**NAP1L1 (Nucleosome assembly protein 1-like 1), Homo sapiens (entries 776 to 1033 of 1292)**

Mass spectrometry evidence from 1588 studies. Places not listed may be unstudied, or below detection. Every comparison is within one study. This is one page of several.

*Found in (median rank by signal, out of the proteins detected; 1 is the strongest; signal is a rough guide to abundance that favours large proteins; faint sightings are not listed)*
occipital artery [#1500 of 4200 (1 study)]
gastric tumor tissue immune cells [#910 of 1600 (1 study)]
carotid atherosclerotic plaque [#1500 of 4400 (1 study)]
motor cortex [#1300 of 3000 (1 study)]
KM12C cells [#1900 of 6800 (1 study)]
gingival epithelial cells [#780 of 1100 (1 study)]
adipocytes [#1400 of 3700 (2 studies, 1400 to 1500)]
pelvis [#1700 of 5400 (1 study)]
glomeruli [#1400 of 3800 (2 studies, 840 to 2100)]
esophagus [#1400 of 3400 (5 studies, 420 to 2500)]
skeletal muscle [#1200 of 2700 (11 studies, middle half 930 to 1400)]
CA1 region of hippocampus [#1700 of 5300 (1 study)]
lung airway cells [#910 of 1500 (1 study)]
jejunal mucosa [#1900 of 6400 (1 study)]
ovarian carcinoma [#1600 of 4400 (1 study)]
myospheres [#1200 of 2500 (1 study)]
soleus muscle [#1600 of 4700 (2 studies, 1200 to 2000)]
visceral adipose tissue [#1100 of 2300 (3 studies, 750 to 1500)]
iPSC-derived retinal pigment epithelium [#2100 of 7600 (1 study)]
chorionic villi [#940 of 1500 (1 study)]
primary hepatocytes [#1700 of 4900 (3 studies, 1100 to 2100)]
hippocampus [#1600 of 4100 (4 studies, 480 to 1800)]
blood neutrophils [#1600 of 4000 (7 studies, 400 to 2200)]
pancreatic stroma [#1800 of 5300 (1 study)]
skin-derived mast cells [#1600 of 4100 (1 study)]
epidermal keratinocytes [#1400 of 2900 (3 studies, 220 to 1600)]
proximal tubular epithelial cells [#2000 of 6400 (1 study)]
skeletal muscle fibers [#1100 of 1800 (2 studies, 760 to 1400)]
trigeminal ganglion [#1200 of 2300 (1 study)]
olfactory mucosa [#1500 of 3300 (1 study)]
hepatocyte spheroids [#1400 of 3200 (3 studies, 840 to 1700)]
synovial membrane [#2200 of 7000 (1 study)]
blood [#1200 of 2200 (2 studies, 530 to 1900)]
kidney [#1500 of 3100 (6 studies, 930 to 2000)]
monocyte-derived mature dendritic cells (Homo sapiens with Human alphaherpesvirus 1) [#1700 of 3900 (1 study)]
type 2 skeletal muscle fibers [#1200 of 1900 (1 study)]
neutrophils [#1500 of 3100 (4 studies, 1400 to 2100)]
liver [#1900 of 4700 (19 studies, middle half 1500 to 2300)]
meninges [#1400 of 2800 (2 studies, 1400 to 1500)]
amnion [#1300 of 2100 (1 study)]
appendix [#1200 of 2000 (1 study)]
iris [#1500 of 2800 (1 study)]
colon submucosa/wall [#1500 of 3000 (1 study)]
nasal mucosa [#1800 of 4000 (1 study)]
testis [#1800 of 3900 (2 studies, 1300 to 2200)]
mature monocyte-derived dendritic cells [#1700 of 3800 (1 study)]
monocyte-derived mature dendritic cells [#1800 of 3900 (1 study)]
perirhinal cortex [#2000 of 4900 (1 study)]
ileum [#1700 of 3500 (1 study)]
type 1 skeletal muscle fibers [#1200 of 1900 (1 study)]
cortical plate [#1500 of 2600 (1 study)]
rectal cancer [#1800 of 4000 (1 study)]
aortic valve [#1800 of 3800 (1 study)]
pelvis bone marrow [#2200 of 5500 (1 study)]
decidua [#1300 of 1900 (1 study)]
MDA-MB-435 cells [#1400 of 2000 (1 study)]
kidney cortex [#2100 of 4600 (2 studies, 1400 to 2700)]
myocardium [#1600 of 2800 (1 study)]
BJ fibroblasts [#1500 of 2500 (1 study)]
mature monocyte-derived dendritic cells (Homo sapiens with human herpesvirus 1) [#1900 of 3800 (1 study)]
mature monocyte-derived dendritic cells (Homo sapiens with human herpesvirus 2) [#1900 of 3800 (1 study)]
3D bone model [#1800 of 3300 (1 study)]
temporal artery [#2000 of 4200 (1 study)]
skull [#2000 of 4200 (2 studies)]
OCI cells [#1700 of 2900 (1 study)]
fibroblastic foci [#1700 of 2700 (1 study)]
monocyte-derived mature dendritic cells (Homo sapiens with Human alphaherpesvirus 2) [#2000 of 3900 (1 study)]
pancreas [#2200 of 4500 (5 studies, 1700 to 2300)]
intestine [#1500 of 2200 (1 study)]
colorectal adenoma [#2300 of 5200 (2 studies, 2100 to 2500)]
KM12SM cells [#2700 of 6700 (1 study)]
liver spheroids [#2600 of 5900 (1 study)]
exocrine pancreas parenchyma [#1700 of 2500 (1 study)]
pleura [#2600 of 5500 (1 study)]
HFF cells infected with parasites (Toxoplasma gondii with Homo sapiens) [#2200 of 4000 (1 study)]
N/TERT-1 keratinocytes [#3000 of 6900 (1 study)]
hepatocytes [#2300 of 4100 (3 studies, 1400 to 2500)]
honeycomb cyst airway [#2300 of 3500 (1 study)]
differentiated neurons [#2200 of 3200 (1 study)]
vertebra bone marrow [#3000 of 5400 (1 study)]
Purkinje cells [#2400 of 3400 (1 study)]
mesangial cells [#3400 of 6800 (1 study)]
fibroblasts (Homo sapiens with Human betaherpesvirus 5) [#3400 of 6900 (1 study)]
jejunal enterocytes [#3400 of 6200 (1 study)]
tumor [#3500 of 6200 (1 study)]
pancreatic neuroendocrine neoplasm [#3800 of 7000 (1 study)]

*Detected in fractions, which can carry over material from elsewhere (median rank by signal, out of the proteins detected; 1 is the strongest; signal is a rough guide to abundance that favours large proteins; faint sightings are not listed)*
T-47D cells, extracellular vesicles [#18 of 690 (1 study)]
naive pluripotent stem cells, chromatin [#64 of 5600 (1 study)]
HEK293F cells, cytoplasm [#100 of 5700 (1 study)]
MDA-MB-231 cells, cytosol [#90 of 4200 (1 study)]
HEK293 cells, cytosol [#84 of 3500 (1 study)]
HEK293T cells, gel filtration complex fractions [#59 of 1500 (1 study)]
fibroblasts, cytosol [#130 of 6100 (1 study)]
fibroblasts, cytosol (Homo sapiens with Murine respirovirus) [#130 of 5900 (1 study)]
K562 cells, lysosomal insoluble fraction [#120 of 3600 (1 study)]
C-33 A cells, cytoplasm [#100 of 2300 (1 study)]
NB-EBC1 cells, plasma membrane [#150 of 5000 (1 study)]
iPSC-derived astrocytes, extracellular vesicles (Homo sapiens with JC polyomavirus) [#150 of 3600 (1 study)]
Man-13 embryonic stem cells, culture medium [#120 of 2300 (1 study)]
HEK293F cells, cytosol [#130 of 2900 (1 study)]
BEAS-2B cells, cytoplasm [#160 of 3800 (1 study)]
MT-2 cells, culture medium (Homo sapiens with human T-lymphotropic virus 1) [#76 of 830 (1 study)]
IMR-90 cells, soluble fraction [#220 of 7100 (1 study)]
PANC-1 cells, culture medium [#150 of 2800 (1 study)]
virions (Zaire ebolavirus with Homo sapiens) [#160 of 3300 (1 study)]
iPSC-derived astrocytes, extracellular vesicles [#170 of 3600 (1 study)]
HEK293 cells, nucleus [#100 of 1200 (1 study)]
SU-DHL-5 cells, chromatin [#170 of 3400 (1 study)]
NGP cells, plasma membrane [#230 of 5500 (1 study)]
rhabdomyosarcoma cells, membranes [#210 of 4500 (1 study)]
SK-N-BE(2)-C cells, plasma membrane [#230 of 4900 (1 study)]
BLaER1 cells, chromatin [#230 of 4800 (1 study)]
KG-1a cells, SMA-resistant membranes [#180 of 2700 (1 study)]
HEK293 cells, soluble fraction [#230 of 4300 (1 study)]
fetal cortex cerebroids, cellular CHAPS-soluble fraction [#190 of 2700 (1 study)]
MIA PaCa-2 cells, soluble fraction [#160 of 2000 (1 study)]
MDA-MB-231 cells, membranes [#250 of 4300 (1 study)]
AC16 cells, extracellular vesicles [#170 of 2000 (1 study)]
myoblasts, membranes [#210 of 3000 (1 study)]
NLF cells, plasma membrane [#260 of 4300 (1 study)]
H1703 cells, culture medium [#130 of 1100 (1 study)]
foreskin fibroblasts, cytoplasm [#330 of 5900 (1 study)]
THP-1 macrophages, culture medium [#150 of 1200 (1 study)]
IMR-90 cells, insoluble fraction [#370 of 7300 (1 study)]
HUVEC, culture medium [#260 of 3100 (1 study)]
brain white matter, myelin [#330 of 4600 (1 study)]
HEK293T cells, FUS droplets [#240 of 2400 (1 study)]
NBL-S cells, plasma membrane [#350 of 4800 (1 study)]
iPSC-derived cardiomyocytes, culture medium [#200 of 1500 (1 study)]
Expi293F cells, extracellular vesicles [#280 of 2900 (1 study)]
MDA-MB-231 cells, extracellular vesicles [#230 of 1900 (5 studies, 130 to 510)]
pancreatic ductal adenocarcinoma cells, secretome [#290 of 3100 (1 study)]
SH-SY5Y cells, plasma membrane [#360 of 4600 (1 study)]
MDS-L cells, nucleus [#260 of 2400 (1 study)]
HCT116 cells, cytoplasm [#290 of 3000 (2 studies, 230 to 350)]
THP-1 cells, culture medium [#240 of 2000 (1 study)]
MDA-MB-231 cells, sheddome supernatant [#250 of 2100 (1 study)]
apoptotic bodies, extracellular vesicles [#270 of 2200 (1 study)]
HT-1197 cells, amyloid fraction [#220 of 1500 (1 study)]
Huh7 cells, polysomes [#190 of 1100 (1 study)]
HEK293 cells, nucleoplasm [#340 of 3700 (2 studies, 180 to 500)]
platelets, extracellular vesicles [#160 of 810 (1 study)]
BEAS-2B cells, nucleus [#340 of 3600 (1 study)]
neuroblastoma xenograft, plasma membrane [#370 of 4300 (1 study)]
LN-18 cells, culture medium [#130 of 510 (1 study)]
HEK293 cells, exported nanoparticle-condensate complexes [#300 of 2500 (1 study)]
virions (Human betaherpesvirus 5 with Homo sapiens) [#310 of 2800 (1 study)]
Jurkat cells, extracellular vesicles [#380 of 4100 (2 studies, 250 to 510)]
engineered vascular tissue, soluble extract [#540 of 8100 (1 study)]
MIA PaCa-2 cells, membranes [#290 of 2300 (1 study)]
HD-MB03 cells, nucleus [#280 of 2200 (1 study)]
MIA PaCa-2 cells, culture medium [#310 of 2600 (2 studies, 260 to 350)]
MDA-MB-231 cells, nucleus [#410 of 4600 (1 study)]
iPSC-derived cortical neurons, insoluble fraction [#350 of 3200 (1 study)]
SK-OV-3 cells, extracellular vesicles [#210 of 1200 (1 study)]
16HBE14o- cells, microvesicles [#390 of 3800 (1 study)]
Kelly cells, plasma membrane [#360 of 3400 (1 study)]
brain microvascular endothelial cells, culture medium [#260 of 1700 (1 study)]
fetal cortex cerebroids, soluble ECM fraction [#330 of 2800 (1 study)]
U2OS cells, mitochondria-enriched membranes [#400 of 3900 (1 study)]
breast cancer cell lines, culture medium [#250 of 1500 (1 study)]
pancreatic stellate cells, culture medium [#300 of 2100 (1 study)]
16HBE14o- cells, microvesicles (Homo sapiens with Mycobacteroides abscessus) [#440 of 4500 (1 study)]
endothelial cells, extracellular vesicles [#220 of 1100 (1 study)]
primary NK cells, extracellular vesicles [#280 of 1700 (1 study)]
KE-37 cells, centrosomes [#370 of 3000 (1 study)]
LNCaP cells, extracellular vesicles [#420 of 3800 (1 study)]
prostate cancer cells, culture medium [#400 of 3600 (2 studies, 220 to 590)]
breast cancer bone metastatic cells, Dact1 condensates [#220 of 1100 (1 study)]
blood plasma, extracellular vesicles [#280 of 1700 (4 studies, 190 to 410)]
NCCIT cells, membranes [#400 of 3400 (1 study)]
U2OS cells, mitochondrial membranes [#420 of 3600 (1 study)]
retina, extracellular vesicles [#250 of 1300 (1 study)]
A3.01 cells, extracellular vesicles [#200 of 770 (1 study)]
SH-SY5Y cells, extracellular neuromelanin-like granules [#310 of 1900 (1 study)]
angular gyrus, Sarkosyl-soluble fraction [#470 of 4000 (1 study)]
MCF-7 cells, extracellular vesicles [#220 of 940 (3 studies, 52 to 350)]
IMR-5 cells, plasma membrane [#490 of 4500 (1 study)]
kidney organoids, cellular fraction [#480 of 4100 (1 study)]
HIPEC cells, extracellular vesicles (Homo sapiens with Human betaherpesvirus 5) [#350 of 2300 (1 study)]
PC-3 cells, extracellular vesicles [#450 of 3600 (1 study)]
engineered vascular tissue, ECM-enriched extract (guanidine) [#660 of 7800 (1 study)]
LAPC-4 cells, extracellular vesicles [#570 of 5600 (1 study)]
blood, depleted of abundant proteins [#250 of 1100 (1 study)]
DOK cells, migrasomes [#370 of 2300 (1 study)]
brain microvascular endothelial cells, extracellular vesicles [#360 of 2200 (2 studies, 320 to 410)]
subventricular zone, extracellular matrix [#210 of 700 (1 study)]
trophectoderm stem cells, extracellular vesicles [#380 of 2300 (1 study)]
aorta, anion exchange early peak [#280 of 1200 (1 study)]
MIHA cells, extracellular vesicles [#350 of 1800 (1 study)]
HIPEC cells, extracellular vesicles [#390 of 2200 (1 study)]
HEK293F cells, nucleus [#610 of 5100 (1 study)]
WI-26 fibroblasts, culture medium [#380 of 2000 (1 study)]
K562 cells, NP-40-soluble fraction [#630 of 5400 (1 study)]
hemodialysis filter membrane eluate, eluate [#280 of 1000 (1 study)]
HEK293T cells, mitochondria [#460 of 2800 (1 study)]
HCT116 cells, membranes [#490 of 3100 (2 studies, 440 to 530)]
RKO cells, culture medium [#420 of 2200 (1 study)]
MDA-MB-231 cells, culture medium [#470 of 2700 (3 studies, 170 to 540)]
foreskin fibroblasts, nucleus [#600 of 4500 (1 study)]
JEG-3 cells, extracellular vesicles (Homo sapiens with Zika virus) [#370 of 1600 (1 study)]
HCT116 cells, culture medium [#450 of 2400 (2 studies, 340 to 560)]
red blood cells, membranes [#310 of 1100 (1 study)]
induced pluripotent stem cells, culture medium [#370 of 1600 (1 study)]
blood plasma, depleted of abundant proteins [#560 of 3500 (2 studies, 520 to 590)]
lung cancer cell lines, culture medium [#600 of 4100 (1 study)]
neuroblastoma tumoroids, culture medium [#330 of 1200 (1 study)]
MHCC97L cells, extracellular vesicles [#360 of 1500 (1 study)]
H522 cells, culture medium [#340 of 1300 (1 study)]
C91/PL cells, virions (Homo sapiens with Human T-lymphotropic virus 1) [#450 of 2100 (1 study)]
glioblastoma cells, culture medium [#470 of 2300 (2 studies, 320 to 620)]
HNSCC cell lines, culture medium [#540 of 3000 (1 study)]
HEK293 cells, polysome fractions 9-10 [#540 of 2900 (1 study)]
HCT116 cells, nucleus [#590 of 3500 (1 study)]
A431 cells, culture medium [#340 of 1100 (1 study)]
KM12L4a cells, culture medium [#530 of 2700 (1 study)]
SHEP21N cells, membranes [#570 of 3200 (1 study)]
H1299 cells, nuclear inclusions [#580 of 3300 (1 study)]
Jurkat cells, SMA-resistant membranes [#390 of 1500 (1 study)]
pancreatic cancer cell lines, culture medium [#660 of 4100 (1 study)]
KU812 cells, RNA-binding proteome [#380 of 1400 (1 study)]
ascites, extracellular vesicles [#560 of 2900 (1 study)]
brain microvascular endothelial cells, extracellular vesicles (Homo sapiens with Escherichia coli) [#360 of 1200 (1 study)]
brain, extracellular matrix [#370 of 1200 (1 study)]
HEK293T cells, extracellular vesicles [#610 of 3400 (2 studies, 380 to 840)]
RL95-2 cells, extracellular vesicles [#400 of 1400 (1 study)]
HS-5 cells, culture medium [#470 of 1900 (1 study)]
MRC-5 cells, membranes [#570 of 2800 (1 study)]
kidney organoids, extracellular matrix [#640 of 3500 (1 study)]
JEG-3 cells, extracellular vesicles [#440 of 1600 (1 study)]
MOLM-14 cells, extracellular vesicles [#580 of 2800 (1 study)]
pancreatic cancer stem cells, culture medium [#410 of 1400 (1 study)]
LS1034 cells, culture medium [#830 of 5700 (1 study)]
MHCCLM3 cells, extracellular vesicles [#430 of 1500 (1 study)]
vascular smooth muscle cells, extracellular vesicles [#700 of 3900 (1 study)]
colorectal cancer organoids, culture medium [#690 of 3700 (1 study)]
glioblastoma cells, mitochondria-associated membranes [#1000 of 7500 (1 study)]
iPSC-derived cardiac fibroblast matrix, decellularized extracellular matrix [#880 of 5700 (1 study)]
SW480 cells, extracellular vesicles [#470 of 1600 (2 studies, 360 to 580)]
KBM-7 cells, chromatin [#670 of 3200 (1 study)]
myotubes, culture medium [#590 of 2500 (1 study)]
SiHa cells, cytoplasm [#550 of 2200 (1 study)]
SW480 cells, culture medium [#850 of 5100 (1 study)]
K562 cells, lysosomes [#730 of 3700 (1 study)]
Caco-2 cells, culture medium [#540 of 2000 (1 study)]
HEK293T cells, lysosomes [#630 of 2700 (1 study)]
frontal cortex, sarkosyl-insoluble fraction [#560 of 2100 (1 study)]
spinal cord, synaptoneurosomes [#910 of 5500 (1 study)]
umbilical vein endothelial cells, mitochondria [#670 of 2900 (1 study)]
iPSC-derived astrocytes, culture medium [#700 of 3100 (1 study)]
P493-6 cells, membranes [#660 of 2700 (1 study)]
dental pulp stem cells, culture medium [#610 of 2300 (1 study)]
HAP1 cells, mitochondria [#670 of 2700 (1 study)]
PANC-1 cells, extracellular vesicles [#650 of 2500 (1 study)]
MM.1S cells, cell surface [#700 of 2900 (1 study)]
colorectal cancer cell lines, culture medium [#830 of 4100 (1 study)]
HCT116 cells, mitochondria [#690 of 2700 (1 study)]
fibroblasts, mitochondria-enriched membranes [#740 of 3100 (1 study)]